**GC-MS metabolite profile of human plasma after recovery from mild COVID-19**

Fasting plasma from adults who had fully recovered from mild acute COVID-19 was deproteinized with methanol/ethanol. The extract was then chemically derivatized (methoximation followed by silylation) and analysed by gas chromatography with electron-ionization mass spectrometry. This method covers small metabolites such as sugars, amino acids, organic acids, fatty acids and sterols.

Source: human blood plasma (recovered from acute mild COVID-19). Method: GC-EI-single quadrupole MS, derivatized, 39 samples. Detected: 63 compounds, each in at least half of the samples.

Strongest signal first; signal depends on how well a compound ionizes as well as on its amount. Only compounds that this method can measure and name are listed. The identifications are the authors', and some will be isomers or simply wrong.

• Glucose
• Urea
• Valine
• Cholesterol
• Proline
• Alanine
• Leucine
• Phosphoric acid
• Lactic acid
• 5-Oxoproline
• Glycine
• Isoleucine
• Pyruvic acid
• Serine
• Uric acid
• 1,5-Anhydroglucitol
• Tryptophan
• Glycerol
• Tyrosine
• Palmitic acid
• Citric acid
• Phenylalanine
• Elaidic acid
• Threonine
• 2-Hydroxybutyric acid
• Aspartic acid
• 2-Aminobutyric acid or N-Methylalanine
• Glutamic acid
• Hydroxyproline
• Glutamine
• myo-Inositol
• Stearic acid
• alpha-Tocopherol
• Butyric acid
• 2-Aminoisobutyric acid
• Fructose
• 2-Hydroxy-3-methylbutyric acid
• Methionine
• 3-Hydroxybutyric acid
• Threonic acid
• Ornithine
• 3-Aminoisobutyric acid
• Lysine
• Creatinine
• Asparagine
• Glyceric acid
• Arabitol
• Oleic acid
• p-Cresol
• Palmitoleic acid
• Cystine
• Valeric acid or 3-Methyl-2-oxovaleric acid
• Malic acid
• Succinic acid
• Fumaric acid
• MG 16:0
• Lauric acid
• Glycolic acid
• 2-Oxoglutaric acid
• Erythritol
• Glycerol 1-phosphate
• 2-Ketoisovaleric acid
• 2-Oxobutanoic acid

Glucose, urea, cholesterol and the branched-chain amino acids are among the strongest signals, as expected for fasting human plasma. Lactate, pyruvate and several citric acid cycle intermediates (citrate, malate, succinate, fumarate, 2-oxoglutarate) are detected at lower levels. Phosphoric acid can arise partly from sample handling or derivatization in this method.